# Homo sapiens Melanoma-associated antigen C1 (MAGEC1)

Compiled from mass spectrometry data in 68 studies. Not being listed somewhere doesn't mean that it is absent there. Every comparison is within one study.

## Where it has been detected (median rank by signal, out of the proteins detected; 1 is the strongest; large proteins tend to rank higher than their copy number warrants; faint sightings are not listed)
* C-33 A cells  no. 420 of 1400 (1 study)
* NCI-H838 cells  no. 800 of 3100 (1 study)
* NCI-H660 cells  no. 1600 of 9500 (1 study)
* OPM-2 cells  no. 1500 of 8100 (1 study)
* SK-MEL-2 cells  no. 1400 of 6600 (1 study)
* DAOY cells  no. 1300 of 5900 (2 studies, 800 to 1800)
* TT cells  no. 1800 of 8100 (1 study)
* QH cells  no. 1200 of 3500 (1 study)
* NCH82 cells  no. 1100 of 2600 (1 study)
* H460 cells  no. 1700 of 6500 (1 study)
* U2OS cells  no. 1800 of 6500 (10 studies, middle half 1400 to 1900)
* K562 cells  no. 1800 of 6000 (22 studies, middle half 1300 to 2400)
* ERα-CALUX cells  no. 1700 of 4700 (1 study)
* H4 cells  no. 1800 of 5100 (1 study)
* giant cell tumor of bone cells  no. 2200 of 7000 (1 study)
* K029A cells  no. 2300 of 6600 (1 study)
* pancreatic duct-like organoids  no. 2000 of 3900 (1 study)
* testis  no. 2100 of 3900 (2 studies, 1300 to 2900)
* bone marrow plasma cells  no. 2500 of 4900 (2 studies, 2000 to 2900)
* SK-N-SH cells (Homo sapiens with West Nile virus)  no. 2000 of 3200 (1 study)
* SK-N-SH cells  no. 2100 of 3300 (1 study)
* SK-N-SH cells (Homo sapiens with Japanese encephalitis virus)  no. 2100 of 3200 (1 study)
* SUM159PT cells  no. 3500 of 7200 (1 study)
* NCI-H929 cells  no. 4200 of 8500 (1 study)
* NALM-6 cells  no. 4500 of 8100 (1 study)
* gastric cancer cell lines  no. 4800 of 7500 (1 study)
* LP-1 cells  no. 5700 of 8100 (1 study)
* SK-MEL-28 cells  no. 7000 of 11000 (1 study)

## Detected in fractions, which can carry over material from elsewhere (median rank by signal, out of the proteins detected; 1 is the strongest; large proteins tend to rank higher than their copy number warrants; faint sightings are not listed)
* SHEP21N cells, membranes  no. 460 of 3200 (1 study)
* L363 cells, cell surface  no. 470 of 3000 (1 study)
* RPMI 8226 cells, cell surface  no. 1000 of 3400 (1 study)

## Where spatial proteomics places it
* cytosol  U2OS cells

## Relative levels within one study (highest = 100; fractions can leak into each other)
* stomach cancer cell lines 100, autonomic ganglia cancer cell lines 46, skin cancer cell lines 31, lung cancer cell lines 21, down to prostate cancer cell lines 11
* BT-20 cells 100, HCC1419 cells 34, SUM149PT cells 19, HCC1143 cells 18, down to T47D cells 13
* G-361 cells 100, RPMI-7951 cells 3, SK-MEL-1 cells 3, A375 cells 2, down to SK-MEL-3 cells 1
* TT cells 100
* U2OS cells 100, HEK293T cells 2, RPE1 cells 2, HCT116 cells 1
* SK-MEL-2 cells 100, K562 cells 22

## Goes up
* 5 µM FRB44 vs untreated [patient-derived GNS166 glioma stem cells cultured as adherent neural stem cell cultures]: quantified only in FRB44 (n=4)
* 5 µM FRB56 vs untreated [patient-derived GNS166 glioma stem cells cultured as adherent neural stem cell cultures]: quantified only in FRB56 (n=4)
* CDS2 knockout vs control sgRNA [human K562 leukemia cells]: 1.5-fold (n=4)
* ATP6V1E1 knockdown vs non-targeting control [lysosomes isolated by Lyso-IP from human K562 CRISPRi cells (total lysosomal extract)]: 1.8-fold (n=3)
* LNCaP prostate cancer cells vs benign RWPE-1 cells, both in MEM [human LNCaP prostate cancer cells vs human RWPE-1 benign prostate epithelial cells]: quantified only in LNCaP (n=3)
* 10 nM R1881 vs ethanol vehicle [human LNCaP cells grown in charcoal-stripped serum medium]: 1.6-fold (n=3)
* MZ1-resistant vs parental [human SUM159 breast cancer cells]: 8.7-fold (n=4)

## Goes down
* chronic BRAF-inhibitor resistant vs parental, both DMSO-treated [human K029A melanoma cells]: 2.4-fold (n=3)

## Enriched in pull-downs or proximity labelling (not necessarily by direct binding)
* D-DAM21 pull-down vs L-DAM21 pull-down [streptavidin pull-downs with biotinylated monobodies from human K562 cell lysate]: quantified only in D-DAM21 (n=3)
* FLAG-MRG15 wild type pull-down vs empty vector, no UV [anti-FLAG pull-downs from human U2OS cells overexpressing N-terminally FLAG-tagged constructs]: 12-fold (n=2)
* FLAG-MRG15 wild type pull-down vs empty vector, 1 h after UV [anti-FLAG pull-downs from human U2OS cells overexpressing N-terminally FLAG-tagged constructs]: 12-fold (n=2)